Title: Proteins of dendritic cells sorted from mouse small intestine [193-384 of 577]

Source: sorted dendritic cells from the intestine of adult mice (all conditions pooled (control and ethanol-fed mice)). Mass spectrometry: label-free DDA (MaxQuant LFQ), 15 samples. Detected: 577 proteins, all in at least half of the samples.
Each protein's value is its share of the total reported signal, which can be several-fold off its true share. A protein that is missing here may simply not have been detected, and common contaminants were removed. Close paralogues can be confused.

F-actin-capping protein subunit beta (Capzb) — 0.051%
Leucine-rich repeat-containing protein 59 (Lrrc59) — 0.051%, seen in 14 of 15
Heterogeneous nuclear ribonucleoprotein M (Hnrnpm) — 0.051%, seen in 13 of 15
Lysozyme C-1 (Lyz1) — 0.051%
Large ribosomal subunit protein uL10 (Rplp0) — 0.051%, seen in 14 of 15
Sodium/potassium-transporting ATPase subunit alpha-1 (Atp1a1) — 0.05%
High mobility group protein B1 (Hmgb1) — 0.05%, seen in 14 of 15
Aldehyde dehydrogenase X, mitochondrial (Aldh1b1) — 0.05%
Actin-related protein 2/3 complex subunit 5 (Arpc5) — 0.049%, seen in 14 of 15
Heterogeneous nuclear ribonucleoprotein U (Hnrnpu) — 0.049%
Electron transfer flavoprotein subunit alpha, mitochondrial (Etfa) — 0.049%, seen in 13 of 15
Cytochrome c oxidase subunit 5A, mitochondrial (Cox5a) — 0.049%
Creatine kinase U-type, mitochondrial (Ckmt1) — 0.049%, seen in 13 of 15
Actin-related protein 2/3 complex subunit 4 (Arpc4) — 0.048%, seen in 14 of 15
Citrate synthase, mitochondrial (Cs) — 0.048%
Eukaryotic initiation factor 4A-I (Eif4a1/Eif4a2) — 0.048%
Small ribosomal subunit protein uS15 (Rps13) — 0.048%, seen in 13 of 15
Heterogeneous nuclear ribonucleoprotein D0 (Hnrnpd) — 0.047%
Aldo-keto reductase family 1 member B1 (Akr1b1) — 0.047%, seen in 12 of 15
Heterogeneous nuclear ribonucleoproteins C1/C2 (Hnrnpc) — 0.046%, seen in 12 of 15
Lamina-associated polypeptide 2, isoforms beta/delta/epsilon/gamma (Tmpo) — 0.046%, seen in 14 of 15
Elongation factor 1-delta (Eef1d) — 0.045%
Peroxiredoxin-2 (Prdx2) — 0.045%, seen in 14 of 15
WD repeat-containing protein 1 (Wdr1) — 0.045%
Large ribosomal subunit protein uL30 (Rpl7) — 0.045%
Cytochrome c oxidase subunit 6A1, mitochondrial (Cox6a1) — 0.045%
Splicing factor, proline- and glutamine-rich (Sfpq) — 0.045%
Dolichyl-diphosphooligosaccharide--protein glycosyltransferase subunit 1 (Rpn1) — 0.045%, seen in 14 of 15
Non-selective voltage-gated ion channel VDAC1 (Vdac1) — 0.044%, seen in 12 of 15
Ras-related protein Rab-7a (Rab7a) — 0.044%, seen in 13 of 15
Ras GTPase-activating-like protein IQGAP1 (Iqgap1) — 0.044%
Enhancer of rudimentary homolog (Erh) — 0.043%, seen in 14 of 15
Probable ATP-dependent RNA helicase DDX5 (Ddx5) — 0.043%
Actin-related protein 2/3 complex subunit 1B (Arpc1b) — 0.042%, seen in 14 of 15
Prohibitin-2 (Phb2) — 0.042%
Phosphatidylethanolamine-binding protein 1 (Pebp1) — 0.042%, seen in 13 of 15
Endoplasmic reticulum resident protein 29 (Erp29) — 0.042%, seen in 12 of 15
Isocitrate dehydrogenase [NAD] subunit alpha, mitochondrial (Idh3a) — 0.042%, seen in 14 of 15
Alcohol dehydrogenase 1 (Adh1) — 0.042%, seen in 12 of 15
Activated RNA polymerase II transcriptional coactivator p15 (Sub1) — 0.042%, seen in 12 of 15
Histone-binding protein RBBP4 (Rbbp4) — 0.041%, seen in 14 of 15
Large ribosomal subunit protein eL6 (Rpl6) — 0.041%, seen in 14 of 15
Ubiquitin-like modifier-activating enzyme 1 (Uba1) — 0.041%
Intelectin-1a (Itln1) — 0.041%, seen in 12 of 15
Proteasome subunit alpha type-2 (Psma2) — 0.041%, seen in 8 of 15
Large ribosomal subunit protein uL23 (Rpl23a) — 0.041%, seen in 14 of 15
Phosphoglycerate mutase 1 (Pgam1) — 0.04%, seen in 14 of 15
Proteasome subunit beta type-2 (Psmb2) — 0.04%, seen in 12 of 15
Amine oxidase [flavin-containing] A (Maoa) — 0.04%, seen in 11 of 15
Large ribosomal subunit protein eL15 (Rpl15) — 0.039%, seen in 14 of 15
Small ribosomal subunit protein eS8 (Rps8) — 0.039%
Lamin-B1 (Lmnb1) — 0.039%
Large ribosomal subunit protein uL3 (Rpl3) — 0.039%
Acetyl-CoA acetyltransferase, mitochondrial (Acat1) — 0.039%
Ribosome-binding protein 1 (Rrbp1) — 0.039%
Acidic leucine-rich nuclear phosphoprotein 32 family member A (Anp32a) — 0.038%, seen in 14 of 15
Ubiquitin-conjugating enzyme E2 L3 (Ube2l3) — 0.038%, seen in 13 of 15
Protein-glutamine gamma-glutamyltransferase 2 (Tgm2) — 0.038%, seen in 14 of 15
ATP synthase peripheral stalk subunit d, mitochondrial (Atp5pd) — 0.038%
Protein S100-A6 (S100a6) — 0.038%
Cytochrome c oxidase subunit NDUFA4 (Ndufa4) — 0.038%, seen in 13 of 15
Annexin A1 (Anxa1) — 0.037%
Large ribosomal subunit protein uL1 (Rpl10a) — 0.037%, seen in 12 of 15
Dolichyl-diphosphooligosaccharide--protein glycosyltransferase 48 kDa subunit (Ddost) — 0.037%, seen in 13 of 15
Protein SET (Set) — 0.037%, seen in 14 of 15
CYFIP-related Rac1 interactor B (Cyrib) — 0.037%, seen in 11 of 15
Small ribosomal subunit protein eS10 (Rps10) — 0.037%, seen in 13 of 15
Large ribosomal subunit protein eL13 (Rpl13) — 0.036%
Small ribosomal subunit protein eS7 (Rps7) — 0.036%, seen in 14 of 15
Cytochrome c oxidase subunit 4 isoform 1, mitochondrial (Cox4i1) — 0.036%
Actin-related protein 2/3 complex subunit 2 (Arpc2) — 0.036%
Adenosine 5'-monophosphoramidase HINT1 (Hint1) — 0.036%, seen in 13 of 15
Aldo-keto reductase family 1 member A1 (Akr1a1) — 0.036%
Ras-related C3 botulinum toxin substrate 1 (Rac1/Rac3) — 0.035%, seen in 12 of 15
Ras-related C3 botulinum toxin substrate 2 (Rac2) — 0.035%, seen in 12 of 15
Ras-related protein Rab-11B (Rab11b/Rab11a) — 0.035%, seen in 14 of 15
Probable ATP-dependent RNA helicase DDX17 (Ddx17) — 0.035%, seen in 14 of 15
Actin-related protein 2 (Actr2) — 0.035%, seen in 14 of 15
Small ribosomal subunit protein uS5 (Rps2) — 0.035%, seen in 14 of 15
Tropomyosin alpha-4 chain (Tpm4) — 0.035%, seen in 14 of 15
Inorganic pyrophosphatase (Ppa1) — 0.035%, seen in 14 of 15
Trifunctional enzyme subunit alpha, mitochondrial (Hadha) — 0.034%, seen in 14 of 15
Far upstream element-binding protein 2 (Khsrp) — 0.034%
Long-chain specific acyl-CoA dehydrogenase, mitochondrial (Acadl) — 0.034%, seen in 14 of 15
GTP-binding nuclear protein Ran (Ran) — 0.034%
Prohibitin 1 (Phb1) — 0.034%, seen in 14 of 15
Ornithine aminotransferase, mitochondrial (Oat) — 0.034%
Hydroxymethylglutaryl-CoA synthase, mitochondrial (Hmgcs2) — 0.034%, seen in 10 of 15
6-phosphogluconate dehydrogenase, decarboxylating (Pgd) — 0.033%
Large ribosomal subunit protein eL24 (Rpl24) — 0.033%, seen in 11 of 15
Small ribosomal subunit protein uS10 (Rps20) — 0.033%
Prelamin-A/C (Lmna) — 0.033%
3-ketoacyl-CoA thiolase, mitochondrial (Acaa2) — 0.033%, seen in 13 of 15
Coactosin-like protein (Cotl1) — 0.033%, seen in 14 of 15
T-complex protein 1 subunit beta (Cct2) — 0.033%, seen in 14 of 15
Carbamoyl-phosphate synthase [ammonia], mitochondrial (Cps1) — 0.033%, seen in 10 of 15
Cytochrome c oxidase subunit 6B1 (Cox6b1) — 0.032%, seen in 11 of 15
Protein S100-A10 (S100a10) — 0.032%, seen in 10 of 15
EF-hand domain-containing protein D2 (Efhd2) — 0.032%
Cytochrome b-c1 complex subunit 2, mitochondrial (Uqcrc2) — 0.032%, seen in 14 of 15
Aspartate aminotransferase, mitochondrial (Got2) — 0.032%, seen in 14 of 15
Epithelial cell adhesion molecule (Epcam) — 0.031%, seen in 10 of 15
Cystatin-B (Cstb) — 0.031%, seen in 13 of 15
Elongation factor 1-gamma (Eef1g) — 0.031%
Non-selective voltage-gated ion channel VDAC2 (Vdac2) — 0.031%, seen in 14 of 15
Small ribosomal subunit protein uS4 (Rps9) — 0.031%
Nascent polypeptide-associated complex subunit alpha, muscle-specific form (Naca) — 0.031%, seen in 14 of 15
ATP synthase peripheral stalk subunit OSCP, mitochondrial (Atp5po) — 0.031%, seen in 14 of 15
RNA-binding protein FUS (Fus) — 0.03%, seen in 14 of 15
N-acetylneuraminate-9-phosphate synthase (Nans) — 0.03%, seen in 12 of 15
Leukotriene A-4 hydrolase (Lta4h) — 0.03%, seen in 11 of 15
Hsc70-interacting protein (St13) — 0.03%, seen in 13 of 15
Cathepsin S (Ctss) — 0.03%, seen in 10 of 15
SERPINE1 mRNA-binding protein 1 (Serbp1) — 0.03%
Allograft inflammatory factor 1 (Aif1) — 0.03%, seen in 12 of 15
Large ribosomal subunit protein uL6 (Rpl9) — 0.03%, seen in 14 of 15
Translocon-associated protein subunit delta (Ssr4) — 0.029%, seen in 12 of 15
Small ribosomal subunit protein eS24 (Rps24) — 0.029%, seen in 11 of 15
Large ribosomal subunit protein uL15 (Rpl27a) — 0.029%, seen in 13 of 15
Ubiquitin-like protein NEDD8 (Nedd8) — 0.028%, seen in 13 of 15
Glutathione reductase, mitochondrial (Gsr) — 0.028%, seen in 11 of 15
Importin subunit beta-1 (Kpnb1) — 0.028%
Translocon-associated protein subunit alpha (Ssr1) — 0.028%, seen in 12 of 15
Cytochrome b5 (Cyb5a) — 0.028%, seen in 14 of 15
Dolichyl-diphosphooligosaccharide--protein glycosyltransferase subunit 2 (Rpn2) — 0.027%, seen in 11 of 15
Neutral alpha-glucosidase AB (Ganab) — 0.027%
Small ribosomal subunit protein eS21 (Rps21) — 0.027%, seen in 12 of 15
Small ribosomal subunit protein eS25 (Rps25) — 0.027%, seen in 14 of 15
Acidic leucine-rich nuclear phosphoprotein 32 family member E (Anp32e) — 0.027%, seen in 11 of 15
Annexin A4 (Anxa4) — 0.027%
Small ribosomal subunit protein uS9 (Rps16) — 0.027%, seen in 14 of 15
Serine/arginine-rich splicing factor 2 (Srsf2) — 0.026%, seen in 14 of 15
Y-box-binding protein 1 (Ybx1) — 0.026%
Phosphatidylinositol transfer protein alpha isoform (Pitpna) — 0.026%, seen in 12 of 15
Dihydrolipoyl dehydrogenase, mitochondrial (Dld) — 0.026%, seen in 14 of 15
Electron transfer flavoprotein subunit beta (Etfb) — 0.026%, seen in 13 of 15
ATP synthase F(0) complex subunit f, mitochondrial (Atp5mf) — 0.026%, seen in 11 of 15
Small ribosomal subunit protein eS6 (Rps6) — 0.025%, seen in 14 of 15
Cytochrome c1, heme protein, mitochondrial (Cyc1) — 0.025%, seen in 12 of 15
Ferritin heavy chain (Fth1) — 0.025%, seen in 14 of 15
Acidic leucine-rich nuclear phosphoprotein 32 family member B (Anp32b) — 0.025%, seen in 11 of 15
Glutathione S-transferase Mu 1 (Gstm1) — 0.025%, seen in 13 of 15
Receptor-type tyrosine-protein phosphatase C (Ptprc) — 0.025%, seen in 13 of 15
Large ribosomal subunit protein uL5 (Rpl11) — 0.025%, seen in 14 of 15
Major vault protein (Mvp) — 0.025%, seen in 14 of 15
Osteoclast-stimulating factor 1 (Ostf1) — 0.024%, seen in 12 of 15
Integrin beta-2 (Itgb2) — 0.024%, seen in 12 of 15
Proteasome subunit alpha type-7 (Psma7/Psma8) — 0.024%, seen in 13 of 15
6-phosphogluconolactonase (Pgls) — 0.024%, seen in 12 of 15
Astrocytic phosphoprotein PEA-15 (Pea15) — 0.024%, seen in 12 of 15
Ras-related protein Rab-10 (Rab10) — 0.024%
Large ribosomal subunit protein uL13 (Rpl13a) — 0.024%, seen in 14 of 15
Transmembrane emp24 domain-containing protein 10 (Tmed10) — 0.024%, seen in 9 of 15
Hypoxia up-regulated protein 1 (Hyou1) — 0.024%, seen in 14 of 15
Small ribosomal subunit protein uS8 (Rps15a) — 0.024%, seen in 10 of 15
Proteasome subunit alpha type-5 (Psma5) — 0.024%, seen in 10 of 15
Polyadenylate-binding protein 1 (Pabpc1) — 0.024%, seen in 14 of 15
Aldehyde dehydrogenase family 3 member A2 (Aldh3a2) — 0.024%, seen in 10 of 15
ATP-dependent RNA helicase DDX3X (Ddx3x/D1Pas1/Ddx3y) — 0.023%, seen in 13 of 15
Small ribosomal subunit protein eS19 (Rps19) — 0.023%
Large ribosomal subunit protein eL27 (Rpl27) — 0.023%, seen in 13 of 15
Guanine nucleotide-binding protein G(I)/G(S)/G(T) subunit beta-2 (Gnb2/Gnb4) — 0.023%, seen in 13 of 15
Heterogeneous nuclear ribonucleoprotein Q (Syncrip) — 0.023%, seen in 13 of 15
Thioredoxin-dependent peroxide reductase, mitochondrial (Prdx3) — 0.023%
Sodium/potassium-transporting ATPase subunit beta-1 (Atp1b1) — 0.023%, seen in 10 of 15
Annexin A11 (Anxa11) — 0.023%, seen in 11 of 15
Ribonuclease inhibitor (Rnh1) — 0.023%, seen in 13 of 15
Ganglioside GM2 activator (Gm2a) — 0.023%, seen in 14 of 15
Small ribosomal subunit protein eS4 (Rps4x) — 0.023%
Small nuclear ribonucleoprotein Sm D1 (Snrpd1) — 0.022%, seen in 8 of 15
Core histone macro-H2A.2 (Macroh2a2) — 0.022%, seen in 9 of 15
Sulfotransferase 1A1 (Sult1a1) — 0.022%, seen in 11 of 15
NADH-cytochrome b5 reductase 3 (Cyb5r3) — 0.022%, seen in 11 of 15
Annexin A3 (Anxa3) — 0.022%, seen in 11 of 15
Serine/threonine-protein phosphatase 2A 65 kDa regulatory subunit A alpha isoform (Ppp2r1a) — 0.022%, seen in 14 of 15
Deoxynucleoside triphosphate triphosphohydrolase SAMHD1 (Samhd1) — 0.022%, seen in 13 of 15
Adenosylhomocysteinase (Ahcy) — 0.022%, seen in 14 of 15
Small ribosomal subunit protein RACK1 (Rack1) — 0.022%, seen in 14 of 15
Ras-related protein Rab-1B (Rab1b) — 0.021%, seen in 13 of 15
Valine--tRNA ligase (Vars1) — 0.021%, seen in 13 of 15
Transcription intermediary factor 1-beta (Trim28) — 0.021%, seen in 13 of 15
Adenylate kinase 2, mitochondrial (Ak2) — 0.021%, seen in 12 of 15
Small ribosomal subunit protein uS11 (Rps14) — 0.021%
A-kinase anchor protein 9 (Akap9) — 0.021%, seen in 11 of 15
Dolichyl-diphosphooligosaccharide--protein glycosyltransferase subunit DAD1 (Dad1) — 0.021%, seen in 13 of 15
Ras-related protein Rab-1A (Rab1a) — 0.021%, seen in 12 of 15
BTB/POZ domain-containing protein KCTD12 (Kctd12) — 0.021%, seen in 9 of 15
Fermitin family homolog 3 (Fermt3) — 0.021%, seen in 9 of 15
Large ribosomal subunit protein uL16 (Rpl10/Rpl10l) — 0.021%, seen in 12 of 15
Dihydropyrimidinase-related protein 2 (Dpysl2) — 0.02%, seen in 13 of 15
Destrin (Dstn) — 0.02%, seen in 13 of 15
Tumor protein D52 (Tpd52) — 0.02%, seen in 14 of 15